== Mouse liver proteins captured by biotinylated RACK2 (COPB2) versus bare avidin beads ==

RACK2, also called COPB2 or beta'-coatomer, is a subunit of the COPI coat that returns proteins from the Golgi to the endoplasmic reticulum. It also serves as an anchoring partner for protein kinase C epsilon, a kinase implicated in lipid-driven insulin resistance. Biotinylated RACK2 was immobilised on avidin beads and incubated with a detergent lysate of liver from chow-fed mice. Proteins retained were compared with those bound by beads carrying no RACK2.

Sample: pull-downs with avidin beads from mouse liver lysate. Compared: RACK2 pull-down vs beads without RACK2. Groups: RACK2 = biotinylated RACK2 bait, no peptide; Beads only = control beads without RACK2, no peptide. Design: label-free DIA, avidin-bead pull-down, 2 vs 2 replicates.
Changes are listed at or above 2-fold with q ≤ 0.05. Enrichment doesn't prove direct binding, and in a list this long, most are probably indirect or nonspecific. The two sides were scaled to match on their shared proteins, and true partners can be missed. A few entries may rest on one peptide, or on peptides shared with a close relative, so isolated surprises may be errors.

Of 3010 proteins compared, 112 were enriched.

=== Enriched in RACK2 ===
{"gene": "Psmb8", "protein": "Proteasome subunit beta type-8", "fold_change": "120×", "replicates_agreeing": "2/2", "q": 0.0001}
{"gene": "Psma5", "protein": "Proteasome subunit alpha type-5", "fold_change": "81×", "replicates_agreeing": "2/2", "q": 0.0001}
{"gene": "Ugt2b36", "protein": "", "fold_change": "75×", "replicates_agreeing": "2/2", "q": 0.0001}
{"gene": "Psma4", "protein": "Proteasome subunit alpha type-4", "fold_change": "70×", "replicates_agreeing": "2/2", "q": 0.0001}
{"gene": "Psmb6", "protein": "Proteasome subunit beta type-6", "fold_change": "69×", "replicates_agreeing": "2/2", "q": 0.0001}
{"gene": "Psma6", "protein": "Proteasome subunit alpha type-6", "fold_change": "68×", "replicates_agreeing": "2/2", "q": 0.0001}
{"gene": "Psma7", "protein": "Proteasome subunit alpha type-7", "fold_change": "64×", "replicates_agreeing": "2/2", "q": 0.0001}
{"gene": "Psma3", "protein": "Proteasome subunit alpha type-3", "fold_change": "61×", "replicates_agreeing": "2/2", "q": 0.0001}
{"gene": "Psmb3", "protein": "Proteasome subunit beta type-3", "fold_change": "60×", "replicates_agreeing": "2/2", "q": 0.0003}
{"gene": "Decr1", "protein": "2,4-dienoyl-CoA reductase [(3E)-enoyl-CoA-producing], mitochondrial", "fold_change": "57×", "replicates_agreeing": "2/2", "q": 0.0001}
{"gene": "Psma2", "protein": "Proteasome subunit alpha type-2", "fold_change": "55×", "replicates_agreeing": "2/2", "q": 0.0001}
{"gene": "Psmb9", "protein": "", "fold_change": "54×", "replicates_agreeing": "2/2", "q": 0.0002}
{"gene": "Psmb4", "protein": "Proteasome subunit beta type-4", "fold_change": "52×", "replicates_agreeing": "2/2", "q": 0.0002}
{"gene": "Psmb7", "protein": "Proteasome subunit beta type-7", "fold_change": "52×", "replicates_agreeing": "2/2", "q": 0.0003}
{"gene": "Ugt3a1", "protein": "UDP-glucuronosyltransferase 3A1", "fold_change": "52×", "replicates_agreeing": "2/2", "q": 0.001}
{"gene": "Psmb2", "protein": "Proteasome subunit beta type-2", "fold_change": "45×", "replicates_agreeing": "2/2", "q": 0.0002}
{"gene": "Psmb1", "protein": "Proteasome subunit beta type-1", "fold_change": "43×", "replicates_agreeing": "2/2", "q": 0.0001}
{"gene": "Psmb5", "protein": "Proteasome subunit beta type-5", "fold_change": "42×", "replicates_agreeing": "2/2", "q": 0.0001}
{"gene": "Lrg1", "protein": "", "fold_change": "39×", "replicates_agreeing": "2/2", "q": 0.0006}
{"gene": "Psma1", "protein": "Proteasome subunit alpha type-1", "fold_change": "36×", "replicates_agreeing": "2/2", "q": 0.0002}
{"gene": "Vma21", "protein": "Vacuolar ATPase assembly integral membrane protein Vma21", "fold_change": "32×", "replicates_agreeing": "2/2", "q": 0.0001}
{"gene": "Bcap31", "protein": "B-cell receptor-associated protein 31", "fold_change": "29×", "replicates_agreeing": "2/2", "q": 0.0004}
{"gene": "Pgrmc2", "protein": "Membrane-associated progesterone receptor component 2", "fold_change": "25×", "replicates_agreeing": "2/2", "q": 0.0004}
{"gene": "Dhrs7", "protein": "Dehydrogenase/reductase SDR family member 7", "fold_change": "20×", "replicates_agreeing": "2/2", "q": 0.0004}
{"gene": "Psmg1", "protein": "Proteasome assembly chaperone 1", "fold_change": "19×", "replicates_agreeing": "2/2", "q": 0.002}
{"gene": "Fbp1", "protein": "Fructose-1,6-bisphosphatase 1", "fold_change": "19×", "replicates_agreeing": "2/2", "q": 0.0007}
{"gene": "Pomp", "protein": "Proteasome maturation protein", "fold_change": "16×", "replicates_agreeing": "2/2", "q": 0.0003}
{"gene": "Sacm1l", "protein": "Phosphatidylinositol-3-phosphatase SAC1", "fold_change": "15×", "replicates_agreeing": "2/2", "q": 0.04}
{"gene": "Hsd3b6", "protein": "3 beta-hydroxysteroid dehydrogenase/Delta 5-->4-isomerase type 6", "fold_change": "14×", "replicates_agreeing": "2/2", "q": 0.0009}
{"gene": "Fam162a", "protein": "Protein FAM162A", "fold_change": "14×", "replicates_agreeing": "2/2", "q": 0.002}
{"gene": "Rmdn3", "protein": "Regulator of microtubule dynamics protein 3", "fold_change": "13×", "replicates_agreeing": "2/2", "q": 0.0003}
{"gene": "Nup43", "protein": "Nucleoporin Nup43", "fold_change": "13×", "replicates_agreeing": "2/2", "q": 0.03}
{"gene": "Ugt2b35", "protein": "", "fold_change": "12×", "replicates_agreeing": "2/2", "q": 0.002}
{"gene": "Vapb", "protein": "Vesicle-associated membrane protein-associated protein B", "fold_change": "11×", "replicates_agreeing": "2/2", "q": 0.0004}
{"gene": "Scyl1", "protein": "N-terminal kinase-like protein", "fold_change": "10×", "replicates_agreeing": "2/2", "q": 0.0004}
{"gene": "Psmb10", "protein": "Proteasome subunit beta type-10", "fold_change": "9.8×", "replicates_agreeing": "2/2", "q": 0.002}
{"gene": "Rmdn2", "protein": "Regulator of microtubule dynamics protein 2", "fold_change": "9.4×", "replicates_agreeing": "2/2", "q": 0.0009}
{"gene": "Psmf1", "protein": "Proteasome inhibitor PI31 subunit", "fold_change": "9×", "replicates_agreeing": "2/2", "q": 0.001}
{"gene": "Ppm1g", "protein": "Protein phosphatase 1G", "fold_change": "8.6×", "replicates_agreeing": "2/2", "q": 0.002}
{"gene": "Grb7", "protein": "Growth factor receptor-bound protein 7", "fold_change": "8.4×", "replicates_agreeing": "2/2", "q": 0.003}
{"gene": "Vapa", "protein": "Vesicle-associated membrane protein-associated protein A", "fold_change": "7.9×", "replicates_agreeing": "2/2", "q": 0.0009}
{"gene": "Arl6ip1", "protein": "ADP-ribosylation factor-like protein 6-interacting protein 1", "fold_change": "7.8×", "replicates_agreeing": "2/2", "q": 0.004}
{"gene": "Ugt3a2", "protein": "UDP-glucuronosyltransferase 3A2", "fold_change": "7.3×", "replicates_agreeing": "2/2", "q": 0.001}
{"gene": "Copa", "protein": "Coatomer subunit alpha", "fold_change": "7.3×", "replicates_agreeing": "2/2", "q": 0.0008}
{"gene": "Prdx1", "protein": "Peroxiredoxin-1", "fold_change": "7×", "replicates_agreeing": "2/2", "q": 0.002}
{"gene": "Psme1", "protein": "Proteasome activator complex subunit 1", "fold_change": "7×", "replicates_agreeing": "2/2", "q": 0.004}
{"gene": "Hacd3", "protein": "Very-long-chain (3R)-3-hydroxyacyl-CoA dehydratase 3", "fold_change": "6.1×", "replicates_agreeing": "2/2", "q": 0.01}
{"gene": "Hsd3b5", "protein": "NADPH-dependent 3-keto-steroid reductase Hsd3b5", "fold_change": "6×", "replicates_agreeing": "2/2", "q": 0.001}
{"gene": "Cope", "protein": "Coatomer subunit epsilon", "fold_change": "5.9×", "replicates_agreeing": "2/2", "q": 0.001}
{"gene": "Hsd17b12", "protein": "Very-long-chain 3-oxoacyl-CoA reductase", "fold_change": "5.7×", "replicates_agreeing": "2/2", "q": 0.004}
{"gene": "Erlin1", "protein": "Erlin-1", "fold_change": "5.2×", "replicates_agreeing": "2/2", "q": 0.05}
{"gene": "Ddost", "protein": "Dolichyl-diphosphooligosaccharide--protein glycosyltransferase 48 kDa subunit", "fold_change": "4.8×", "replicates_agreeing": "2/2", "q": 0.002}
{"gene": "Atp6ap2", "protein": "Renin receptor", "fold_change": "4.8×", "replicates_agreeing": "2/2", "q": 0.004}
{"gene": "Slc27a2", "protein": "Long-chain fatty acid transport protein 2", "fold_change": "4.6×", "replicates_agreeing": "2/2", "q": 0.003}
{"gene": "Psmd2", "protein": "26S proteasome non-ATPase regulatory subunit 2", "fold_change": "4.5×", "replicates_agreeing": "2/2", "q": 0.003}
{"gene": "Gas2", "protein": "Growth arrest-specific protein 2", "fold_change": "4.5×", "replicates_agreeing": "2/2", "q": 0.007}
{"gene": "Pusl1", "protein": "tRNA pseudouridine synthase-like 1", "fold_change": "4.4×", "replicates_agreeing": "2/2", "q": 0.01}
{"gene": "Stt3a", "protein": "Dolichyl-diphosphooligosaccharide--protein glycosyltransferase subunit STT3A", "fold_change": "4.4×", "replicates_agreeing": "2/2", "q": 0.02}
{"gene": "Ugt1a9", "protein": "UDP-glucuronosyltransferase 1A9", "fold_change": "4.3×", "replicates_agreeing": "2/2", "q": 0.005}
{"gene": "Rpn2", "protein": "Dolichyl-diphosphooligosaccharide--protein glycosyltransferase subunit 2", "fold_change": "4.3×", "replicates_agreeing": "2/2", "q": 0.009}
{"gene": "Svs6", "protein": "Seminal vesicle secretory protein 6", "fold_change": "4.2×", "replicates_agreeing": "2/2", "q": 0.05}
{"gene": "Abhd6", "protein": "Monoacylglycerol lipase ABHD6", "fold_change": "4.2×", "replicates_agreeing": "2/2", "q": 0.03}
{"gene": "Psmd3", "protein": "26S proteasome non-ATPase regulatory subunit 3", "fold_change": "4.2×", "replicates_agreeing": "2/2", "q": 0.02}
{"gene": "Ugt2b34", "protein": "", "fold_change": "4.2×", "replicates_agreeing": "2/2", "q": 0.005}
{"gene": "Hsd17b13", "protein": "17-beta-hydroxysteroid dehydrogenase 13", "fold_change": "4.1×", "replicates_agreeing": "2/2", "q": 0.004}
{"gene": "Rpn1", "protein": "Dolichyl-diphosphooligosaccharide--protein glycosyltransferase subunit 1", "fold_change": "4.1×", "replicates_agreeing": "2/2", "q": 0.008}
{"gene": "Psmd1", "protein": "26S proteasome non-ATPase regulatory subunit 1", "fold_change": "4.1×", "replicates_agreeing": "2/2", "q": 0.004}
{"gene": "Slc27a5", "protein": "Long-chain fatty acid transport protein 5", "fold_change": "4.1×", "replicates_agreeing": "2/2", "q": 0.004}
{"gene": "Iyd", "protein": "Iodotyrosine deiodinase 1", "fold_change": "4.1×", "replicates_agreeing": "2/2", "q": 0.009}
{"gene": "Acbd5", "protein": "Acyl-CoA-binding domain-containing protein 5", "fold_change": "4×", "replicates_agreeing": "2/2", "q": 0.01}
{"gene": "Matr3", "protein": "Matrin-3", "fold_change": "4×", "replicates_agreeing": "2/2", "q": 0.008}
{"gene": "Abcd3", "protein": "ATP-binding cassette sub-family D member 3", "fold_change": "4×", "replicates_agreeing": "2/2", "q": 0.003}
{"gene": "Ugt2b1", "protein": "", "fold_change": "3.9×", "replicates_agreeing": "2/2", "q": 0.004}
{"gene": "Tecr", "protein": "Very-long-chain enoyl-CoA reductase", "fold_change": "3.7×", "replicates_agreeing": "2/2", "q": 0.02}
{"gene": "Wbp2", "protein": "WW domain-binding protein 2", "fold_change": "3.7×", "replicates_agreeing": "2/2", "q": 0.006}
{"gene": "Psme3", "protein": "Proteasome activator complex subunit 3", "fold_change": "3.6×", "replicates_agreeing": "2/2", "q": 0.009}
{"gene": "Ugt2a3", "protein": "UDP-glucuronosyltransferase 2A3", "fold_change": "3.6×", "replicates_agreeing": "2/2", "q": 0.007}
{"gene": "Ergic1", "protein": "Endoplasmic reticulum-Golgi intermediate compartment protein 1", "fold_change": "3.6×", "replicates_agreeing": "2/2", "q": 0.01}
{"gene": "Psmd8", "protein": "26S proteasome non-ATPase regulatory subunit 8", "fold_change": "3.6×", "replicates_agreeing": "2/2", "q": 0.004}
{"gene": "Fam133b", "protein": "Protein FAM133B", "fold_change": "3.4×", "replicates_agreeing": "2/2", "q": 0.02}
{"gene": "Exoc3l2", "protein": "", "fold_change": "3.4×", "replicates_agreeing": "2/2", "q": 0.04}
{"gene": "Tapbp", "protein": "Tapasin", "fold_change": "3.4×", "replicates_agreeing": "2/2", "q": 0.05}
{"gene": "Psmd11", "protein": "26S proteasome non-ATPase regulatory subunit 11", "fold_change": "3.4×", "replicates_agreeing": "2/2", "q": 0.006}
{"gene": "Psmc2", "protein": "26S proteasome regulatory subunit 7", "fold_change": "3.3×", "replicates_agreeing": "2/2", "q": 0.006}
{"gene": "Psmd13", "protein": "26S proteasome non-ATPase regulatory subunit 13", "fold_change": "3.3×", "replicates_agreeing": "2/2", "q": 0.009}
{"gene": "Mpdu1", "protein": "Mannose-P-dolichol utilization defect 1 protein", "fold_change": "3.1×", "replicates_agreeing": "2/2", "q": 0.04}
{"gene": "Wdr59", "protein": "GATOR2 complex protein WDR59", "fold_change": "3.1×", "replicates_agreeing": "2/2", "q": 0.04}
{"gene": "Slc25a1", "protein": "Tricarboxylate transport protein, mitochondrial", "fold_change": "3.1×", "replicates_agreeing": "2/2", "q": 0.01}
{"gene": "Pm20d1", "protein": "N-fatty-acyl-amino acid synthase/hydrolase PM20D1", "fold_change": "3.1×", "replicates_agreeing": "2/2", "q": 0.01}
{"gene": "Atad3", "protein": "", "fold_change": "3×", "replicates_agreeing": "2/2", "q": 0.007}
{"gene": "Mlec", "protein": "Malectin", "fold_change": "3×", "replicates_agreeing": "2/2", "q": 0.01}
{"gene": "Psmc1", "protein": "26S proteasome regulatory subunit 4", "fold_change": "3×", "replicates_agreeing": "2/2", "q": 0.009}
{"gene": "Tmem205", "protein": "Transmembrane protein 205", "fold_change": "3×", "replicates_agreeing": "2/2", "q": 0.04}
{"gene": "Psmc4", "protein": "26S proteasome regulatory subunit 6B", "fold_change": "2.9×", "replicates_agreeing": "2/2", "q": 0.007}
{"gene": "Psmd7", "protein": "26S proteasome non-ATPase regulatory subunit 7", "fold_change": "2.9×", "replicates_agreeing": "2/2", "q": 0.009}
{"gene": "Prdx2", "protein": "Peroxiredoxin-2", "fold_change": "2.8×", "replicates_agreeing": "2/2", "q": 0.02}
{"gene": "Tcof1", "protein": "Treacle protein", "fold_change": "2.8×", "replicates_agreeing": "2/2", "q": 0.04}
{"gene": "Psmc5", "protein": "26S proteasome regulatory subunit 8", "fold_change": "2.8×", "replicates_agreeing": "2/2", "q": 0.02}
{"gene": "Mettl7a1", "protein": "", "fold_change": "2.8×", "replicates_agreeing": "2/2", "q": 0.04}
{"gene": "Araf", "protein": "Serine/threonine-protein kinase A-Raf", "fold_change": "2.7×", "replicates_agreeing": "2/2", "q": 0.02}
{"gene": "Rbbp6", "protein": "E3 ubiquitin-protein ligase RBBP6", "fold_change": "2.6×", "replicates_agreeing": "2/2", "q": 0.02}
{"gene": "Cpt1a", "protein": "Carnitine O-palmitoyltransferase 1, liver isoform", "fold_change": "2.6×", "replicates_agreeing": "2/2", "q": 0.04}
{"gene": "Cherp", "protein": "Calcium homeostasis endoplasmic reticulum protein", "fold_change": "2.4×", "replicates_agreeing": "2/2", "q": 0.04}
{"gene": "Hsd3b3", "protein": "3 beta-hydroxysteroid dehydrogenase/Delta 5-->4-isomerase type 3", "fold_change": "2.4×", "replicates_agreeing": "2/2", "q": 0.03}
{"gene": "Hsd11b1", "protein": "11-beta-hydroxysteroid dehydrogenase 1", "fold_change": "2.3×", "replicates_agreeing": "2/2", "q": 0.04}
{"gene": "Psmc6", "protein": "26S proteasome regulatory subunit 10B", "fold_change": "2.3×", "replicates_agreeing": "2/2", "q": 0.03}
{"gene": "Cyp4a14", "protein": "Cytochrome P450 4A14", "fold_change": "2.2×", "replicates_agreeing": "2/2", "q": 0.03}
{"gene": "Psmd4", "protein": "26S proteasome non-ATPase regulatory subunit 4", "fold_change": "2.1×", "replicates_agreeing": "2/2", "q": 0.05}
{"gene": "Cbln4", "protein": "Cerebellin-4", "fold_change": "2.1×", "replicates_agreeing": "2/2", "q": 0.04}
{"gene": "Psmd14", "protein": "26S proteasome non-ATPase regulatory subunit 14", "fold_change": "2.1×", "replicates_agreeing": "2/2", "q": 0.04}
{"gene": "Lonp2", "protein": "Lon protease homolog 2, peroxisomal", "fold_change": "2.1×", "replicates_agreeing": "2/2", "q": 0.05}
{"gene": "Slc25a5", "protein": "ADP/ATP translocase 2", "fold_change": "2×", "replicates_agreeing": "2/2", "q": 0.04}

Subunits of the 20S proteasome core dominate the enriched proteins, including the immunoproteasome subunits Psmb8 and Psmb9 and the assembly factors Pomp and Psmg1. ER membrane proteins such as Bcap31, Vma21, Sacm1l and Pgrmc2 are also enriched, and some of these carry the C-terminal dilysine ER-retrieval signals that coatomer recognises. Binding in a lysate pull-down can be indirect, through larger complexes.